KH domain RNA binding protein (NCU09237), Neurospora crassa

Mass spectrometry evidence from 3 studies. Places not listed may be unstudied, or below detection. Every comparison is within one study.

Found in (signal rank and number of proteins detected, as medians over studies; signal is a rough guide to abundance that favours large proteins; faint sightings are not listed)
- cultured cells — #580 of 3200 (2 studies, 420 to 740)
- conidia — #640 of 3600 (1 study)
- mycelium — #760 of 3600 (1 study)